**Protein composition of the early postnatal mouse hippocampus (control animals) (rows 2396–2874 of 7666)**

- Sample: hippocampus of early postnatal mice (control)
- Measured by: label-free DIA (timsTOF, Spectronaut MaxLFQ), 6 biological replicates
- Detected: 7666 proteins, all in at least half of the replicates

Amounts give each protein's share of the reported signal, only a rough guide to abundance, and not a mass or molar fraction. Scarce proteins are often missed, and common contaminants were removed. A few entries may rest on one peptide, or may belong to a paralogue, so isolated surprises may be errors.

Gene	Description	Abundance (ppm)
Suclg2	Succinate--CoA ligase [GDP-forming] subunit beta, mitochondrial	57
Lrp1b	Low-density lipoprotein receptor-related protein 1B	57
Xpot	Exportin-T	57
Psph	Phosphoserine phosphatase	57
Gga1	ADP-ribosylation factor-binding protein GGA1	57
Nsun2	RNA cytosine C(5)-methyltransferase NSUN2	57
Eml1	Echinoderm microtubule-associated protein-like 1	56
Traf3	TNF receptor-associated factor 3	56
Copz1	Coatomer subunit zeta-1	56
Naga	Alpha-N-acetylgalactosaminidase	56
Rbm12	RNA-binding protein 12	56
Ncln	BOS complex subunit NCLN	56
Czib	CXXC motif containing zinc binding protein	56
Memo1	Protein MEMO1	56
Atrx	Transcriptional regulator ATRX	56
Homer2	Homer protein homolog 2	56
Prpf6	Pre-mRNA-processing factor 6	56
Sel1l	Protein sel-1 homolog 1	56
Atp6v1g2	V-type proton ATPase subunit G 2	56
Slc16a1	Monocarboxylate transporter 1	56
Plcd1	1-phosphatidylinositol 4,5-bisphosphate phosphodiesterase delta-1	56
Pip4k2c	Phosphatidylinositol 5-phosphate 4-kinase type-2 gamma	56
Pitpnb	Phosphatidylinositol transfer protein beta isoform	56
Txndc12	Thioredoxin domain-containing protein 12	56
Ube4a	Ubiquitin conjugation factor E4 A	56
Snap29	Synaptosomal-associated protein 29	56
Tm9sf3	Transmembrane 9 superfamily member 3	56
Tm9sf2	Transmembrane 9 superfamily member 2	56
Dcun1d1	DCN1-like protein 1	56
Tmem33	Transmembrane protein 33	56
Tmem132b	Transmembrane protein 132B	56
Fkbp15	FK506-binding protein 15	56
Akt3	RAC-gamma serine/threonine-protein kinase	56
Nans	N-acetylneuraminate-9-phosphate synthase	56
Mpc2	Mitochondrial pyruvate carrier 2	56
Grn	Progranulin	55
Mecp2	Methyl-CpG-binding protein 2	55
Brox	BRO1 domain-containing protein BROX	55
Tnpo3	Transportin-3	55
Pam	Peptidyl-glycine alpha-amidating monooxygenase	55
Bag5	BAG family molecular chaperone regulator 5	55
Rps15	Small ribosomal subunit protein uS19	55
Sdk2	Protein sidekick-2	55
Dnajb11	DnaJ homolog subfamily B member 11	55
Ndufa11	Complex I-B14.7	55
Bcl2l13	Bcl-2-like protein 13	55
Kcnq2	Potassium voltage-gated channel subfamily KQT member 2	55
Syt12	Synaptotagmin-12	55
Tbc1d13	TBC1 domain family member 13	55
Gabrb3	Gamma-aminobutyric acid receptor subunit beta-3	55
Nup210	Nuclear pore membrane glycoprotein 210	55
Rbm8a	RNA-binding protein 8A	55
Itga6	Integrin alpha-6	55
Tbcel	Tubulin-specific chaperone cofactor E-like protein	54
Efr3a	Protein EFR3 homolog A	54
Dlgap2	Disks large-associated protein 2	54
Pnpo	Pyridoxine-5'-phosphate oxidase	54
Stt3b	Dolichyl-diphosphooligosaccharide--protein glycosyltransferase subunit STT3B	54
Tra2a	Transformer-2 protein homolog alpha	54
Abcf2	ATP-binding cassette sub-family F member 2	54
Rasgrp2	RAS guanyl-releasing protein 2	54
Snx12	Sorting nexin-12	54
Chadl	Chondroadherin-like protein	54
Stmn3	Stathmin-3	54
Safb	Scaffold attachment factor B1	54
Ncoa5	Nuclear receptor coactivator 5	54
Rem2	GTP-binding protein REM 2	54
Adsl	Adenylosuccinate lyase	54
Atg9a	Autophagy-related protein 9A	54
Dpp8	Dipeptidyl peptidase 8	54
Nlgn1	Neuroligin-1	54
Fam169a	Soluble lamin-associated protein of 75 kDa	54
Cntn2	Contactin-2	54
Vipas39	Spermatogenesis-defective protein 39 homolog	54
Dgke	Diacylglycerol kinase epsilon	54
Rasa1	RAS p21 protein activator 1	53
Sirt5	NAD-dependent protein deacylase sirtuin-5, mitochondrial	53
Enah	Protein enabled homolog	53
Comt	Catechol O-methyltransferase	53
Dmwd	Dystrophia myotonica WD repeat-containing protein	53
Slitrk1	SLIT and NTRK-like protein 1	53
Rgs14	Regulator of G-protein signaling 14	53
Snx5	Sorting nexin-5	53
Exoc6b	Exocyst complex component 6B	53
Lrfn4	Leucine-rich repeat and fibronectin type-III domain-containing protein 4	53
Ndrg1	Protein NDRG1	53
Ptbp1	Polypyrimidine tract-binding protein 1	53
Ppif	Peptidyl-prolyl cis-trans isomerase F, mitochondrial	53
Nfu1	NFU1 iron-sulfur cluster scaffold homolog, mitochondrial	53
Ndufb11	NADH dehydrogenase [ubiquinone] 1 beta subcomplex subunit 11, mitochondrial	53
Ubxn1	UBX domain-containing protein 1	53
Slc7a5	Large neutral amino acids transporter small subunit 1	53
Niban2	Protein Niban 2	53
Kifap3	Kinesin-associated protein 3	53
Syn3	Synapsin-3	53
Rsu1	Ras suppressor protein 1	53
Aimp2	Aminoacyl tRNA synthase complex-interacting multifunctional protein 2	53
Elavl4	ELAV-like protein 4	53
Mrps22	Small ribosomal subunit protein mS22	52
Mipep	Mitochondrial intermediate peptidase	52
Hepacam	Hepatic and glial cell adhesion molecule	52
Micu3	Calcium uptake protein 3, mitochondrial	52
Son	Protein SON	52
Tmpo	Lamina-associated polypeptide 2, isoforms alpha/zeta	52
Cpsf7	Cleavage and polyadenylation specificity factor subunit 7	52
Letmd1	LETM1 domain-containing protein 1	52
Gspt1	Eukaryotic peptide chain release factor GTP-binding subunit ERF3A	52
Ethe1	Persulfide dioxygenase ETHE1, mitochondrial	52
Rps6ka3	Ribosomal protein S6 kinase alpha-3	52
Mrps34	Small ribosomal subunit protein mS34	52
Cstf2	Cleavage stimulation factor subunit 2	52
Emc2	ER membrane protein complex subunit 2	52
Sgsm1	Small G protein signaling modulator 1	52
Hnrnph3	Heterogeneous nuclear ribonucleoprotein H3	52
Snu13	NHP2-like protein 1	52
Ndufs5	NADH dehydrogenase [ubiquinone] iron-sulfur protein 5	52
Eci1	Enoyl-CoA delta isomerase 1, mitochondrial	52
Arhgap26	Rho GTPase-activating protein 26	52
Magoh/Magohb	Protein mago nashi homolog	52
Mcrip1	Mapk-regulated corepressor-interacting protein 1	52
Ncstn	Nicastrin	52
Lmtk2	Serine/threonine-protein kinase LMTK2	52
Avl9	Late secretory pathway protein AVL9 homolog	52
Emc3	ER membrane protein complex subunit 3	51
Klhl22	Kelch-like protein 22	51
Serpini1	Neuroserpin	51
Slmap	Sarcolemmal membrane-associated protein	51
Clstn3	Calsyntenin-3	51
Gamt	Guanidinoacetate N-methyltransferase	51
Eif2b5	Translation initiation factor eIF2B subunit epsilon	51
Uros	Uroporphyrinogen-III synthase	51
Scamp3	Secretory carrier-associated membrane protein 3	51
Prmt8	Protein arginine N-methyltransferase 8	51
Trappc10	Trafficking protein particle complex subunit 10	51
Fxr2	Fragile X mental retardation syndrome-related protein 2	51
Rae1	mRNA export factor	51
Stk25	Serine/threonine-protein kinase 25	51
Iqgap1	Ras GTPase-activating-like protein IQGAP1	51
Pef1	Peflin	51
Ggt7	Glutathione hydrolase 7	51
Scfd1	Sec1 family domain-containing protein 1	51
Rpl38	Large ribosomal subunit protein eL38	51
Rcn1	Reticulocalbin-1	51
Golga3	Golgin subfamily A member 3	51
Habp4	Intracellular hyaluronan-binding protein 4	51
Tm9sf4	Transmembrane 9 superfamily member 4	51
Luc7l	Putative RNA-binding protein Luc7-like 1	51
Maob	Amine oxidase [flavin-containing] B	51
Marchf5	E3 ubiquitin-protein ligase MARCHF5	51
Setd7	Histone-lysine N-methyltransferase SETD7	51
Ptgds	Prostaglandin-H2 D-isomerase	50
Wipf3	WAS/WASL-interacting protein family member 3	50
Rundc3a	RUN domain-containing protein 3A	50
Ube2v2	Ubiquitin-conjugating enzyme E2 variant 2	50
Ubtf	Nucleolar transcription factor 1	50
Esyt2	Extended synaptotagmin-2	50
Rwdd1	RWD domain-containing protein 1	50
Ermp1	Endoplasmic reticulum metallopeptidase 1	50
Vta1	Vacuolar protein sorting-associated protein VTA1 homolog	50
Gramd1b	Protein Aster-B	50
Bola2	BolA-like protein 2	50
Tmed7	Transmembrane p24-trafficking protein 7	50
Sec23b	Protein transport protein Sec23B	50
Mrpl38	Large ribosomal subunit protein mL38	50
Doc2a	Double C2-like domain-containing protein alpha	50
Bcr	Breakpoint cluster region protein	50
Ncbp1	Nuclear cap-binding protein subunit 1	50
Psme3	Proteasome activator complex subunit 3	50
Clic4	Chloride intracellular channel protein 4	50
Pds5b	Sister chromatid cohesion protein PDS5 homolog B	50
Wdr91	WD repeat-containing protein 91	50
Ero1a	ERO1-like protein alpha	50
Nop58	Nucleolar protein 58	50
Naa25	N-alpha-acetyltransferase 25, NatB auxiliary subunit	50
Gtpbp1	GTP-binding protein 1	50
Ak2	Adenylate kinase 2, mitochondrial	49
Myh14	Myosin-14	49
Grip1	Glutamate receptor-interacting protein 1	49
Rsf1	Remodeling and spacing factor 1	49
Rtn4rl2	Reticulon-4 receptor-like 2	49
Usp39	Ubiquitin carboxyl-terminal hydrolase 39	49
Pcdh17	Protocadherin 17	49
Cpq	Carboxypeptidase Q	49
Pnpla8	Calcium-independent phospholipase A2-gamma	49
H2ac21	Histone H2A type 2-B	49
Clip3	CAP-Gly domain-containing linker protein 3	49
Stxbp6	Syntaxin-binding protein 6	49
Acp2	Lysosomal acid phosphatase	49
Gabra5	Gamma-aminobutyric acid receptor subunit alpha-5	49
Ralbp1	RalA-binding protein 1	49
Cdc16	Cell division cycle protein 16 homolog	49
Sec16a	Protein transport protein Sec16A	49
Cntfr	Ciliary neurotrophic factor receptor subunit alpha	49
Col4a2	Collagen alpha-2(IV) chain	49
Ehbp1	EH domain-binding protein 1	49
Pbdc1	Protein PBDC1	49
Pomgnt2	Protein O-linked-mannose beta-1,4-N-acetylglucosaminyltransferase 2	49
Tsc22d1	TSC22 domain family protein 1	49
Htra2	Serine protease HTRA2, mitochondrial	49
Dpy30	Protein dpy-30 homolog	49
Washc5	WASH complex subunit 5	49
Eif3k	Eukaryotic translation initiation factor 3 subunit K	49
Ralgapb	Ral GTPase-activating protein subunit beta	49
Ubxn7	UBX domain-containing protein 7	49
Lamb1	Laminin subunit beta-1	49
Pde12	2',5'-phosphodiesterase 12	48
Emc7	Endoplasmic reticulum membrane protein complex subunit 7	48
Adam23	Disintegrin and metalloproteinase domain-containing protein 23	48
Tceal5	Transcription elongation factor A protein-like 5	48
Shisa6	Protein shisa-6	48
Asap2	Arf-GAP with SH3 domain, ANK repeat and PH domain-containing protein 2	48
Fnbp1	Formin-binding protein 1	48
Acads	Short-chain specific acyl-CoA dehydrogenase, mitochondrial	48
Mta2	Metastasis-associated protein MTA2	48
Akt2	RAC-beta serine/threonine-protein kinase	48
Trmt112	Multifunctional methyltransferase subunit TRM112-like protein	48
Plgrkt	Plasminogen receptor (KT)	48
Aldh4a1	Delta-1-pyrroline-5-carboxylate dehydrogenase, mitochondrial	48
Arl2	ADP-ribosylation factor-like protein 2	48
Rnf40	E3 ubiquitin-protein ligase BRE1B	48
Gbe1	1,4-alpha-glucan-branching enzyme	48
Ptprj	Receptor-type tyrosine-protein phosphatase eta	48
Camkk1	Calcium/calmodulin-dependent protein kinase kinase 1	48
Nudt10/Nudt11	Diphosphoinositol polyphosphate phosphohydrolase 3-alpha	48
Txn2	Thioredoxin, mitochondrial	48
Ccn3	CCN family member 3	48
Specc1	Cytospin-B	48
Sgtb	Small glutamine-rich tetratricopeptide repeat-containing protein beta	48
Csnk1g3	Non-specific serine/threonine protein kinase	48
Uap1l1	UDP-N-acetylhexosamine pyrophosphorylase-like protein 1	48
Sar1b	Small COPII coat GTPase SAR1B	48
Ocrl	Inositol polyphosphate 5-phosphatase OCRL	48
Cops7a	COP9 signalosome complex subunit 7a	48
Pcdh10	Protocadherin 10	48
Vars2	Valine--tRNA ligase, mitochondrial	47
Rb1cc1	RB1-inducible coiled-coil protein 1	47
Tmx1	Thioredoxin-related transmembrane protein 1	47
Ociad2	OCIA domain-containing protein 2	47
Ppp2cb	Serine/threonine-protein phosphatase 2A catalytic subunit beta isoform	47
Map3k19	Mitogen-activated protein kinase kinase kinase 19	47
Cacna1a	Voltage-dependent P/Q-type calcium channel subunit alpha-1A	47
Nova2	RNA-binding protein Nova-2	47
Gba1	Lysosomal acid glucosylceramidase	47
Arhgap21	Rho GTPase-activating protein 21	47
Hccs	Holocytochrome c-type synthase	47
Pgm3	Phosphoacetylglucosamine mutase	47
Fhl2	Four and a half LIM domains protein 2	47
Exoc6	Exocyst complex component 6	47
Smarca2	SWI/SNF-related matrix-associated actin-dependent regulator of chromatin subfamily A member 2	47
Ap1s1	AP-1 complex subunit sigma-1A	47
Blvrb	Flavin reductase (NADPH)	47
Eif6	Eukaryotic translation initiation factor 6	47
Mrpl39	Large ribosomal subunit protein mL39	47
Fmnl2	Formin-like protein 2	47
Acsf3	Malonate--CoA ligase ACSF3, mitochondrial	47
Ptpn1	Tyrosine-protein phosphatase non-receptor type 1	47
Crot	Peroxisomal carnitine O-octanoyltransferase	47
Tbc1d10b	TBC1 domain family member 10B	47
Mrpl15	Large ribosomal subunit protein uL15m	47
Ssr4	Translocon-associated protein subunit delta	47
Ilk	Scaffold protein ILK	47
Raf1	RAF proto-oncogene serine/threonine-protein kinase	47
Prpf4	U4/U6 small nuclear ribonucleoprotein Prp4	47
Efnb2	Ephrin-B2	47
Stim1	Stromal interaction molecule 1	47
Mark4	MAP/microtubule affinity-regulating kinase 4	47
Tbca	Tubulin-specific chaperone A	47
Paxbp1	PAX3- and PAX7-binding protein 1	47
Smap2	Stromal membrane-associated protein 2	46
Entpd2	Ectonucleoside triphosphate diphosphohydrolase 2	46
Abca5	Cholesterol transporter ABCA5	46
Tpm4	Tropomyosin alpha-4 chain	46
Nagk	N-acetyl-D-glucosamine kinase	46
Sipa1l3	Signal-induced proliferation-associated 1-like protein 3	46
Skic8	Superkiller complex protein 8	46
Eif2b4	Translation initiation factor eIF2B subunit delta	46
Pnmal2	PNMA-like 2	46
Begain	Brain-enriched guanylate kinase-associated protein	46
Kidins220	Kinase D-interacting substrate 220	46
Aspscr1	Tether containing UBX domain for GLUT4	46
Tia1	Cytotoxic granule associated RNA binding protein TIA1	46
Mtnd5	NADH-ubiquinone oxidoreductase chain 5	46
Gmds	GDP-mannose 4,6 dehydratase	46
Aamdc	Mth938 domain-containing protein	46
Adcy1	Adenylate cyclase type 1	46
Pdk2	[Pyruvate dehydrogenase (acetyl-transferring)] kinase isozyme 2, mitochondrial	46
Cntnap4	Contactin-associated protein-like 4	46
Gde1	Glycerophosphodiester phosphodiesterase 1	46
Ap3b1	AP-3 complex subunit beta-1	46
Poldip2	Polymerase delta-interacting protein 2	46
Acbd6	Acyl-CoA-binding domain-containing protein 6	46
Reps2	RalBP1-associated Eps domain-containing protein 2	46
Kcnma1	BK channel	46
Agps	Alkyldihydroxyacetonephosphate synthase, peroxisomal	46
Hddc2	5'-deoxynucleotidase HDDC2	46
Prdx4	Peroxiredoxin-4	46
Akr1e2	1,5-anhydro-D-fructose reductase	46
Ccdc93	Coiled-coil domain-containing protein 93	46
Commd3	COMM domain-containing protein 3	46
Ndel1	Nuclear distribution protein nudE-like 1	46
Gigyf2	GRB10-interacting GYF protein 2	46
Lclat1	Lysocardiolipin acyltransferase 1	45
Rdh14	Retinol dehydrogenase 14	45
Uba5	Ubiquitin-like modifier-activating enzyme 5	45
Vps36	Vacuolar protein-sorting-associated protein 36	45
Inf2	Inverted formin-2	45
Aplp2	Amyloid-like protein 2	45
Trappc12	Trafficking protein particle complex subunit 12	45
Gm21992	Predicted gene 21992	45
Wasl	Actin nucleation-promoting factor WASL	45
Fam91a1	Protein FAM91A1	45
Prr36	Proline-rich 36	45
Cntn4	Contactin-4	45
Ppt1	Palmitoyl-protein thioesterase 1	45
Lysmd2	LysM and putative peptidoglycan-binding domain-containing protein 2	45
Rab4b	Ras-related protein Rab-4B	45
Atl2	Atlastin-2	45
Rab33a	Ras-related protein Rab-33A	45
Metap1	Methionine aminopeptidase 1	45
Gldc	Glycine dehydrogenase (decarboxylating), mitochondrial	45
Man2c1	Alpha-mannosidase 2C1	45
Srsf10	Serine/arginine-rich splicing factor 10	45
Rab1a	Ras-related protein Rab-1A	45
Cherp	Calcium homeostasis endoplasmic reticulum protein	45
Agpat3	1-acyl-sn-glycerol-3-phosphate acyltransferase gamma	45
Sdhc	Succinate dehydrogenase cytochrome b560 subunit, mitochondrial	44
Ggct	Gamma-glutamylcyclotransferase	44
Nudt9	ADP-ribose pyrophosphatase, mitochondrial	44
Rapgef1	Rap guanine nucleotide exchange factor (GEF) 1	44
Ankhd1	Ankyrin repeat and KH domain-containing 1	44
Eef1e1	Eukaryotic translation elongation factor 1 epsilon-1	44
Trappc4	Trafficking protein particle complex subunit 4	44
Dnal1	Dynein axonemal light chain 1	44
Rpl35a	Large ribosomal subunit protein eL33	44
Iglon5	IgLON family member 5	44
Unc13b	Protein unc-13 homolog B	44
Snrpb/Snrpn	Small nuclear ribonucleoprotein-associated protein B	44
Usp46	Ubiquitin carboxyl-terminal hydrolase 46	44
Apba2	Amyloid-beta A4 precursor protein-binding family A member 2	44
Trappc6b	Trafficking protein particle complex subunit 6B	44
Nudcd1	NudC domain-containing protein 1	44
Pycr2	Pyrroline-5-carboxylate reductase 2	44
Mecr	Enoyl-[acyl-carrier-protein] reductase, mitochondrial	44
Lrrfip1	Leucine-rich repeat flightless-interacting protein 1	43
Myo1c	Unconventional myosin-Ic	43
Scyl2	SCY1-like protein 2	43
Dhx29	ATP-dependent RNA helicase DHX29	43
Tbl2	Transducin beta-like protein 2	43
Tmem43	Transmembrane protein 43	43
Lemd3	Inner nuclear membrane protein Man1	43
Sos1	Son of sevenless homolog 1	43
Nucb2	Nucleobindin-2	43
Carm1	Histone-arginine methyltransferase CARM1	43
Srprb	Signal recognition particle receptor subunit beta	43
Eif2b3	Eukaryotic translation initiation factor 2B, subunit 3	43
Fdps	Farnesyl pyrophosphate synthase	43
Rab11fip2	Rab11 family-interacting protein 2	43
Bcs1l	Mitochondrial chaperone BCS1	43
Ptcd3	Small ribosomal subunit protein mS39	43
Ajm1	Apical junction component 1 homolog	43
Tbc1d17	TBC1 domain family member 17	43
Ppp1r2	Protein phosphatase inhibitor 2	43
Atp5mj	ATP synthase F(0) complex subunit j, mitochondrial	43
Adgrl2	Adhesion G protein-coupled receptor L2	43
Stx6	Syntaxin-6	43
Pcdhgc5	Pcdhgc5 protein	43
Zfp638	Zinc finger protein 638	43
Pnpt1	Polyribonucleotide nucleotidyltransferase 1, mitochondrial	43
Hecw1	E3 ubiquitin-protein ligase HECW1	43
Hspbp1	Hsp70-binding protein 1	43
Prkaa2	5'-AMP-activated protein kinase catalytic subunit alpha-2	43
Ppp1r12b	Protein phosphatase 1 regulatory subunit 12B	43
Trappc11	Trafficking protein particle complex subunit 11	43
Hmgb3	High mobility group protein B3	43
Golga2	Golgin subfamily A member 2	43
Reep1	Receptor expression-enhancing protein 1	43
Robo1	Roundabout homolog 1	43
Tjp2	Tight junction protein 2	43
Rras2	Ras-related protein R-Ras2	42
Spast	Spastin	42
Sec11a	Signal peptidase complex catalytic subunit SEC11A	42
Gba2	Non-lysosomal glucosylceramidase	42
Arf4	ADP-ribosylation factor 4	42
Ampd3	AMP deaminase 3	42
Slc25a20	Mitochondrial carnitine/acylcarnitine carrier protein	42
Me2	NAD-dependent malic enzyme, mitochondrial	42
Gfpt1	Glutamine--fructose-6-phosphate aminotransferase [isomerizing] 1	42
Mpp1	55 kDa erythrocyte membrane protein	42
Akap10	A-kinase anchor protein 10, mitochondrial	42
Nup205	Nucleoporin 205	42
Rps23	Small ribosomal subunit protein uS12	42
Slc6a9	Sodium- and chloride-dependent glycine transporter 1	42
Wasf3	Actin-binding protein WASF3	42
Gabra3	Gamma-aminobutyric acid receptor subunit alpha-3	42
Tmem30a	Cell cycle control protein 50A	42
Arhgef9	Rho guanine nucleotide exchange factor 9	42
Mios	GATOR2 complex protein MIOS	42
Gcc2	GRIP and coiled-coil domain-containing protein 2	42
Egfr	Epidermal growth factor receptor	42
Capn1	Calpain-1 catalytic subunit	42
Polr2b	DNA-directed RNA polymerase II subunit RPB2	42
Cog7	Conserved oligomeric Golgi complex subunit 7	42
Ist1	IST1 homolog	42
Ankrd28	Serine/threonine-protein phosphatase 6 regulatory ankyrin repeat subunit A	42
Slc12a9	Solute carrier family 12 member 9	41
Dgkd	Diacylglycerol kinase delta	41
Strbp	Spermatid perinuclear RNA-binding protein	41
Acap2	Arf-GAP with coiled-coil, ANK repeat and PH domain-containing protein 2	41
Scg3	Secretogranin-3	41
Washc1	WASH complex subunit 1	41
Ccdc136	Coiled-coil domain-containing protein 136	41
Ildr2	Immunoglobulin-like domain-containing receptor 2	41
Supt16h	FACT complex subunit SPT16	41
Tars2	Threonine--tRNA ligase, mitochondrial	41
Dpm1	Dolichol-phosphate mannosyltransferase subunit 1	41
Syap1	Synapse-associated protein 1	41
Isca2	Iron-sulfur cluster assembly 2 homolog, mitochondrial	41
Nudt2	Bis(5'-nucleosyl)-tetraphosphatase [asymmetrical]	41
Gfod1	Glucose-fructose oxidoreductase domain-containing protein 1	41
Cx3cl1	Fractalkine	41
Nav3	Neuron navigator 3	41
H2bc21/H2bc26/H2bu2	Histone H2B type 2-E	41
Endog	Endonuclease G, mitochondrial	41
Slc4a8	Electroneutral sodium bicarbonate exchanger 1	41
Mia2	Melanoma inhibitory activity protein 2	41
Arl1	ADP-ribosylation factor-like protein 1	41
Cbl	E3 ubiquitin-protein ligase CBL	41
Zyg11b	Protein zyg-11 homolog B	41
Txnrd2	Thioredoxin reductase 2, mitochondrial	41
Alyref2	Aly/REF export factor 2	41
Kcnq5	Potassium voltage-gated channel subfamily KQT member 5	41
Ctsa	Lysosomal protective protein	41
Spock2	Testican-2	41
Ica1	Islet cell autoantigen 1	41
Mrps30	Large ribosomal subunit protein mL65	41
Cul9	Cullin-9	41
Urod	Uroporphyrinogen decarboxylase	41
Pcbp3	Poly(rC)-binding protein 3	41
Fbln5	Fibulin-5	41
Rab39b	Ras-related protein Rab-39B	41
Col4a1	Collagen alpha-1(IV) chain	41
Coro2a	Coronin-2A	41
Rpl36a	Large ribosomal subunit protein eL42	40
Spon1	Spondin-1	40
Lrfn1	Leucine-rich repeat and fibronectin type III domain-containing protein 1	40
Reep2	Receptor expression-enhancing protein 2	40
Mog	Myelin-oligodendrocyte glycoprotein	40
Rhof	Rho-related GTP-binding protein RhoF	40
Msto1	Protein misato homolog 1	40
Zer1	Protein zer-1 homolog	40
Nherf2	Na(+)/H(+) exchange regulatory cofactor NHE-RF2	40
Agtpbp1	Cytosolic carboxypeptidase 1	40
Carmil1	F-actin-uncapping protein LRRC16A	40
Macrod2	ADP-ribose glycohydrolase MACROD2	40
Arhgef17	Rho guanine nucleotide exchange factor 17	40
Lrrc8a	Volume-regulated anion channel subunit LRRC8A	40
Mapk9	Mitogen-activated protein kinase 9	40
Cul4b	Cullin-4B	40
Dnajb4	DnaJ homolog subfamily B member 4	40
Reln	Reelin	40
Gprin3	G protein-regulated inducer of neurite outgrowth 3	40
Ppat	Amidophosphoribosyltransferase	40
Gatad2b	Transcriptional repressor p66-beta	40
Cpox	Oxygen-dependent coproporphyrinogen-III oxidase, mitochondrial	40
Apbb1	Amyloid beta precursor protein binding family B member 1	40
Ppil1	Peptidyl-prolyl cis-trans isomerase-like 1	40
Dmd	Dystrophin	40
Scn3b	Sodium channel regulatory subunit beta-3	40
Rasal2	RAS protein activator-like 2	40
Emc4	ER membrane protein complex subunit 4	40
Mtmr1	Phosphatidylinositol-3-phosphate phosphatase MTMR1	40
Cryzl1	Quinone oxidoreductase-like protein 1	40
Chmp2a	Charged multivesicular body protein 2a	40
Mrrf	Ribosome-recycling factor, mitochondrial	40
Stk4	Serine/threonine-protein kinase 4	40
Lama4	Laminin subunit alpha-4	39
Prkab2	5'-AMP-activated protein kinase subunit beta-2	39
Xrn2	5'-3' exoribonuclease 2	39
Gnpda1	Glucosamine-6-phosphate deaminase 1	39